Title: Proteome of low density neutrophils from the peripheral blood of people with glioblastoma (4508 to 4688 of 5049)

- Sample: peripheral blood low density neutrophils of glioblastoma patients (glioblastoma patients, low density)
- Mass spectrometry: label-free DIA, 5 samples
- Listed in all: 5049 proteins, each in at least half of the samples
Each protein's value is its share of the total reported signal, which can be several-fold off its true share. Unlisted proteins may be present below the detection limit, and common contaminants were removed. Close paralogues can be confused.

4508. ATP23 Mitochondrial inner membrane protease ATP23 homolog [Q9Y6H3]; 1.6 ppm
4509. TMEM68 DGAT1/2-independent enzyme synthesizing storage lipids [Q96MH6]; 1.6 ppm
4510. NEK6 Serine/threonine-protein kinase Nek6 [Q9HC98]; 1.6 ppm
4511. ORC2 Origin recognition complex subunit 2 [Q13416]; 1.6 ppm
4512. TOM1L2 TOM1-like protein 2 [Q6ZVM7]; 1.6 ppm
4513. DNAJC10 DnaJ homolog subfamily C member 10 [Q8IXB1]; 1.6 ppm
4514. SENP1 Sentrin-specific protease 1 [Q9P0U3]; 1.6 ppm
4515. TMEM165 Putative divalent cation/proton antiporter TMEM165 [Q9HC07]; 1.6 ppm
4516. MGMT Methylated-DNA--protein-cysteine methyltransferase [P16455]; 1.6 ppm
4517. MED1 Mediator of RNA polymerase II transcription subunit 1 [Q15648]; 1.6 ppm
4518. WNK2 Serine/threonine-protein kinase WNK2 [Q9Y3S1]; 1.6 ppm
4519. JAK3 Tyrosine-protein kinase JAK3 [P52333]; 1.6 ppm
4520. COQ5 2-methoxy-6-polyprenyl-1,4-benzoquinol methylase, mitochondrial [Q5HYK3]; 1.6 ppm
4521. ARL15 ADP-ribosylation factor-like protein 15 [Q9NXU5]; 1.6 ppm
4522. LMBR1 Limb region 1 protein homolog [Q8WVP7]; 1.6 ppm
4523. ZNF800 Zinc finger protein 800 [Q2TB10]; 1.6 ppm
4524. HELZ Probable helicase with zinc finger domain [P42694]; 1.6 ppm
4525. GLS Glutaminase kidney isoform, mitochondrial [O94925]; 1.6 ppm
4526. MRPL22 Large ribosomal subunit protein uL22m [Q9NWU5]; 1.6 ppm
4527. SMAD4 Mothers against decapentaplegic homolog 4 [Q13485]; 1.6 ppm
4528. CHD3 Chromodomain-helicase-DNA-binding protein 3 [Q12873]; 1.6 ppm
4529. XIAP E3 ubiquitin-protein ligase XIAP [P98170]; 1.6 ppm
4530. AZI2 5-azacytidine-induced protein 2 [Q9H6S1]; 1.6 ppm
4531. SMARCAL1 SWI/SNF-related matrix-associated actin-dependent regulator of chromatin subfamily A-like protein 1 [Q9NZC9]; 1.6 ppm
4532. MRPS7 Small ribosomal subunit protein uS7m [Q9Y2R9]; 1.6 ppm
4533. DHX30 ATP-dependent RNA helicase DHX30 [Q7L2E3]; 1.6 ppm
4534. IP6K1 Inositol hexakisphosphate kinase 1 [Q92551]; 1.6 ppm
4535. STK11 Serine/threonine-protein kinase STK11 [Q15831]; 1.6 ppm
4536. RING1 E3 ubiquitin-protein ligase RING1 [Q06587]; 1.5 ppm
4537. NFU1 NFU1 iron-sulfur cluster scaffold homolog, mitochondrial [Q9UMS0]; 1.5 ppm
4538. NSMAF Protein FAN [Q92636]; 1.5 ppm
4539. FNBP4 Formin-binding protein 4 [Q8N3X1]; 1.5 ppm
4540. H1-1 Histone H1.1 [Q02539]; 1.5 ppm
4541. CIP2A Protein CIP2A [Q8TCG1]; 1.5 ppm
4542. GBA2 Non-lysosomal glucosylceramidase [Q9HCG7]; 1.5 ppm
4543. PRF1 Perforin-1 [P14222]; 1.5 ppm
4544. SCRN3 Secernin-3 [Q0VDG4]; 1.5 ppm
4545. ALDH7A1 Alpha-aminoadipic semialdehyde dehydrogenase [P49419]; 1.5 ppm
4546. MARCHF5 E3 ubiquitin-protein ligase MARCHF5 [Q9NX47]; 1.5 ppm
4547. CTDSPL CTD small phosphatase-like protein [O15194]; 1.5 ppm
4548. RBM23 Probable RNA-binding protein 23 [Q86U06]; 1.5 ppm
4549. HAUS5 HAUS augmin-like complex subunit 5 [O94927]; 1.5 ppm
4550. ABCF2 ATP-binding cassette sub-family F member 2 [Q9UG63]; 1.5 ppm
4551. SLC25A19 Mitochondrial thiamine pyrophosphate carrier [Q9HC21]; 1.5 ppm
4552. TSEN34 tRNA-splicing endonuclease subunit Sen34 [Q9BSV6]; 1.5 ppm
4553. NFXL1 NF-X1-type zinc finger protein NFXL1 [Q6ZNB6]; 1.5 ppm
4554. TSR1 Pre-rRNA-processing protein TSR1 homolog [Q2NL82]; 1.5 ppm
4555. EBNA1BP2 Probable rRNA-processing protein EBP2 [Q99848]; 1.5 ppm
4556. PUM3 Pumilio homolog 3 [Q15397]; 1.5 ppm
4557. PLEKHM1 Pleckstrin homology domain-containing family M member 1 [Q9Y4G2]; 1.5 ppm
4558. RNF135 E3 ubiquitin-protein ligase RNF135 [Q8IUD6]; 1.5 ppm
4559. YIPF3 Protein YIPF3 [Q9GZM5]; 1.5 ppm
4560. MEAF6 Chromatin modification-related protein MEAF6 [Q9HAF1]; 1.5 ppm
4561. IGHG4 Immunoglobulin heavy constant gamma 4 [P01861]; 1.5 ppm
4562. CLIC6/CLIC5 Chloride intracellular channel protein 6 [Q96NY7]; 1.5 ppm
4563. DCUN1D5 DCN1-like protein 5 [Q9BTE7]; 1.5 ppm
4564. FKBP11 Peptidyl-prolyl cis-trans isomerase FKBP11 [Q9NYL4]; 1.5 ppm
4565. ERCC2 General transcription and DNA repair factor IIH helicase subunit XPD [P18074]; 1.5 ppm
4566. ATG16L2 Protein Atg16l2 [Q8NAA4]; 1.5 ppm
4567. TAF4 Transcription initiation factor TFIID subunit 4 [O00268]; 1.4 ppm
4568. PPP1R3B Protein phosphatase 1 regulatory subunit 3B [Q86XI6]; 1.4 ppm
4569. YTHDC1 YTH domain-containing protein 1 [Q96MU7]; 1.4 ppm
4570. APOO MICOS complex subunit MIC26 [Q9BUR5]; 1.4 ppm
4571. TNFRSF1B Tumor necrosis factor receptor superfamily member 1B [P20333]; 1.4 ppm
4572. SAP30 Histone deacetylase complex subunit SAP30 [O75446]; 1.4 ppm
4573. RERE Arginine-glutamic acid dipeptide repeats protein [Q9P2R6]; 1.4 ppm
4574. XPO5 Exportin-5 [Q9HAV4]; 1.4 ppm
4575. KAT7 Histone acetyltransferase KAT7 [O95251]; 1.4 ppm
4576. TRAF1 TNF receptor-associated factor 1 [Q13077]; 1.4 ppm
4577. KCMF1 E3 ubiquitin-protein ligase KCMF1 [Q9P0J7]; 1.4 ppm
4578. CENPV Centromere protein V [Q7Z7K6]; 1.4 ppm
4579. COX15 Heme A synthase COX15 [Q7KZN9]; 1.4 ppm
4580. RMND1 Required for meiotic nuclear division protein 1 homolog [Q9NWS8]; 1.4 ppm
4581. SERPING1 Plasma protease C1 inhibitor [P05155]; 1.4 ppm
4582. ALKBH4 Alpha-ketoglutarate-dependent dioxygenase alkB homolog 4 [Q9NXW9]; 1.4 ppm
4583. IRF2BP2 Interferon regulatory factor 2-binding protein 2 [Q7Z5L9]; 1.4 ppm
4584. TPST2 Protein-tyrosine sulfotransferase 2 [O60704]; 1.4 ppm
4585. TTC32 Tetratricopeptide repeat protein 32 [Q5I0X7]; 1.4 ppm
4586. DENND4C DENN domain-containing protein 4C [Q5VZ89]; 1.4 ppm
4587. NOL9 Polynucleotide 5'-hydroxyl-kinase NOL9 [Q5SY16]; 1.4 ppm
4588. NTMT1 N-terminal Xaa-Pro-Lys N-methyltransferase 1 [Q9BV86]; 1.4 ppm
4589. RSRC2 Arginine/serine-rich coiled-coil protein 2 [Q7L4I2]; 1.4 ppm
4590. MPPE1 Metallophosphoesterase 1 [Q53F39]; 1.4 ppm
4591. PTGR2 Prostaglandin reductase 2 [Q8N8N7]; 1.4 ppm
4592. PRR14 Proline-rich protein 14 [Q9BWN1]; 1.4 ppm
4593. SPAG7 Sperm-associated antigen 7 [O75391]; 1.4 ppm
4594. ANKK1 Ankyrin repeat and protein kinase domain-containing protein 1 [Q8NFD2]; 1.4 ppm
4595. TARBP1 tRNA (guanosine(18)-2'-O)-methyltransferase TARBP1 [Q13395]; 1.4 ppm
4596. TATDN3 Deoxyribonuclease TATDN3 [Q17R31]; 1.4 ppm
4597. SMARCD1 SWI/SNF-related matrix-associated actin-dependent regulator of chromatin subfamily D member 1 [Q96GM5]; 1.4 ppm
4598. THOC7 THO complex subunit 7 [Q6I9Y2]; 1.4 ppm
4599. DDX59 Probable ATP-dependent RNA helicase DDX59 [Q5T1V6]; 1.4 ppm
4600. BPNT2 Golgi-resident adenosine 3',5'-bisphosphate 3'-phosphatase [Q9NX62]; 1.4 ppm
4601. VEGFA Vascular endothelial growth factor A, long form [P15692]; 1.4 ppm
4602. MINDY2 Ubiquitin carboxyl-terminal hydrolase MINDY-2 [Q8NBR6]; 1.4 ppm
4603. AKR1C3 Aldo-keto reductase family 1 member C3 [P42330]; 1.4 ppm
4604. SNX14 Sorting nexin-14 [Q9Y5W7]; 1.4 ppm
4605. MINK1 Misshapen-like kinase 1 [Q8N4C8]; 1.4 ppm
4606. POT1 Protection of telomeres protein 1 [Q9NUX5]; 1.4 ppm
4607. CEP128 Centrosomal protein of 128 kDa [Q6ZU80]; 1.4 ppm
4608. MED4 Mediator of RNA polymerase II transcription subunit 4 [Q9NPJ6]; 1.4 ppm
4609. CXCL1 Growth-regulated alpha protein [P09341]; 1.4 ppm
4610. SLC1A4 Neutral amino acid transporter A [P43007]; 1.4 ppm
4611. ZDHHC24 Probable palmitoyltransferase ZDHHC24 [Q6UX98]; 1.4 ppm
4612. C19orf53 Leydig cell tumor 10 kDa protein homolog [Q9UNZ5]; 1.4 ppm
4613. SLIRP SRA stem-loop-interacting RNA-binding protein, mitochondrial [Q9GZT3]; 1.4 ppm
4614. SLC25A52/SLC25A51 Mitochondrial nicotinamide adenine dinucleotide transporter SLC25A52 [Q3SY17]; 1.4 ppm
4615. SLC25A46 Mitochondrial outer membrane protein SLC25A46 [Q96AG3]; 1.4 ppm
4616. GIGYF1 GRB10-interacting GYF protein 1 [O75420]; 1.4 ppm
4617. RPRD2 Regulation of nuclear pre-mRNA domain-containing protein 2 [Q5VT52]; 1.4 ppm
4618. ABRAXAS1 BRCA1-A complex subunit Abraxas 1 [Q6UWZ7]; 1.3 ppm
4619. PDCL Phosducin-like protein [Q13371]; 1.3 ppm
4620. SPRYD7 SPRY domain-containing protein 7 [Q5W111]; 1.3 ppm
4621. TMEM245 Transmembrane protein 245 [Q9H330]; 1.3 ppm
4622. NFYA Nuclear transcription factor Y subunit alpha [P23511]; 1.3 ppm
4623. EZH2 Histone-lysine N-methyltransferase EZH2 [Q15910]; 1.3 ppm
4624. ACBD5 Acyl-CoA-binding domain-containing protein 5 [Q5T8D3]; 1.3 ppm
4625. CHEK2 Serine/threonine-protein kinase Chk2 [O96017]; 1.3 ppm
4626. FUT7 Alpha-(1,3)-fucosyltransferase 7 [Q11130]; 1.3 ppm
4627. SCML2 Sex comb on midleg-like protein 2 [Q9UQR0]; 1.3 ppm
4628. SELPLG P-selectin glycoprotein ligand 1 [Q14242]; 1.3 ppm
4629. STX10 Syntaxin-10 [O60499]; 1.3 ppm
4630. KBTBD2 Kelch repeat and BTB domain-containing protein 2 [Q8IY47]; 1.3 ppm
4631. INSR Insulin receptor [P06213]; 1.3 ppm
4632. PITPNC1 Cytoplasmic phosphatidylinositol transfer protein 1 [Q9UKF7]; 1.3 ppm
4633. FCHSD2 F-BAR and double SH3 domains protein 2 [O94868]; 1.3 ppm
4634. HINT2 Adenosine 5'-monophosphoramidase HINT2 [Q9BX68]; 1.3 ppm
4635. MAPK7 Mitogen-activated protein kinase 7 [Q13164]; 1.3 ppm
4636. SLC6A6 Sodium- and chloride-dependent taurine transporter [P31641]; 1.3 ppm
4637. GSTZ1 Maleylacetoacetate isomerase [O43708]; 1.3 ppm
4638. RBM33 RNA-binding protein 33 [Q96EV2]; 1.3 ppm
4639. A2M Alpha-2-macroglobulin [P01023]; 1.3 ppm
4640. PTRH2 Peptidyl-tRNA hydrolase 2, mitochondrial [Q9Y3E5]; 1.3 ppm
4641. DCTD Deoxycytidylate deaminase [P32321]; 1.3 ppm
4642. TMEM164 Transmembrane protein 164 [Q5U3C3]; 1.3 ppm
4643. CARD19 Caspase recruitment domain-containing protein 19 [Q96LW7]; 1.3 ppm
4644. ICMT Protein-S-isoprenylcysteine O-methyltransferase [O60725]; 1.3 ppm
4645. TAF7 Transcription initiation factor TFIID subunit 7 [Q15545]; 1.3 ppm
4646. PI4KB Phosphatidylinositol 4-kinase beta [Q9UBF8]; 1.3 ppm
4647. NME7 Nucleoside diphosphate kinase homolog 7 [Q9Y5B8]; 1.3 ppm
4648. MED24 Mediator of RNA polymerase II transcription subunit 24 [O75448]; 1.3 ppm
4649. MILR1 Allergin-1 [Q7Z6M3]; 1.3 ppm
4650. YIPF6 Protein YIPF6 [Q96EC8]; 1.2 ppm
4651. PYCR3 Pyrroline-5-carboxylate reductase 3 [Q53H96]; 1.2 ppm
4652. LRRC4 Leucine-rich repeat-containing protein 4 [Q9HBW1]; 1.2 ppm
4653. MRPL41 Large ribosomal subunit protein mL41 [Q8IXM3]; 1.2 ppm
4654. PIGX GPI alpha-1,4-mannosyltransferase I, stabilizing subunit [Q8TBF5]; 1.2 ppm
4655. GET1 Guided entry of tail-anchored proteins factor 1 [O00258]; 1.2 ppm
4656. MTRES1 Mitochondrial transcription rescue factor 1 [Q9P0P8]; 1.2 ppm
4657. ZFX Zinc finger X-chromosomal protein [P17010]; 1.2 ppm
4658. RABL2A/RABL2B Rab-like protein 2A [Q9UBK7]; 1.2 ppm
4659. SDF4 45 kDa calcium-binding protein [Q9BRK5]; 1.2 ppm
4660. TAF9/TAF9B Transcription initiation factor TFIID subunit 9 [Q16594]; 1.2 ppm
4661. ALDH1A1 Aldehyde dehydrogenase 1A1 [P00352]; 1.2 ppm
4662. F8A1 40-kDa huntingtin-associated protein [P23610]; 1.2 ppm
4663. BRK1 Protein BRICK1 [Q8WUW1]; 1.2 ppm
4664. GOSR2 Golgi SNAP receptor complex member 2 [O14653]; 1.2 ppm
4665. RETSAT All-trans-retinol 13,14-reductase [Q6NUM9]; 1.2 ppm
4666. NSD3 Histone-lysine N-methyltransferase NSD3 [Q9BZ95]; 1.2 ppm
4667. PUM1 Pumilio homolog 1 [Q14671]; 1.2 ppm
4668. ATXN1 Ataxin-1 [P54253]; 1.2 ppm
4669. LGALS12 Galectin-12 [Q96DT0]; 1.2 ppm
4670. TANK TRAF family member-associated NF-kappa-B activator [Q92844]; 1.2 ppm
4671. PRKCI Protein kinase C iota type [P41743]; 1.2 ppm
4672. DENND5A DENN domain-containing protein 5A [Q6IQ26]; 1.2 ppm
4673. PEX14 Peroxisomal membrane protein PEX14 [O75381]; 1.2 ppm
4674. GTDC1 tRNA-queuosine alpha-mannosyltransferase [Q4AE62]; 1.2 ppm
4675. PRDM10 PR domain zinc finger protein 10 [Q9NQV6]; 1.2 ppm
4676. MYBBP1A Myb-binding protein 1A [Q9BQG0]; 1.2 ppm
4677. TCP11L1 T-complex protein 11-like protein 1 [Q9NUJ3]; 1.2 ppm
4678. RBM6 RNA-binding protein 6 [P78332]; 1.2 ppm
4679. ELP6 Elongator complex protein 6 [Q0PNE2]; 1.2 ppm
4680. KMT2B Histone-lysine N-methyltransferase 2B [Q9UMN6]; 1.2 ppm
4681. TRMT1L tRNA (guanine(27)-N(2))-dimethyltransferase [Q7Z2T5]; 1.2 ppm
4682. LPL Lipoprotein lipase [P06858]; 1.2 ppm
4683. PAXIP1 PAX-interacting protein 1 [Q6ZW49]; 1.2 ppm
4684. COX20 Cytochrome c oxidase assembly protein COX20, mitochondrial [Q5RI15]; 1.2 ppm
4685. NME4 Nucleoside diphosphate kinase, mitochondrial [O00746]; 1.2 ppm
4686. TBC1D14 TBC1 domain family member 14 [Q9P2M4]; 1.2 ppm
4687. TAF6L TAF6-like RNA polymerase II p300/CBP-associated factor-associated factor 65 kDa subunit 6L [Q9Y6J9]; 1.2 ppm
4688. PDLIM1 PDZ and LIM domain protein 1 [O00151]; 1.1 ppm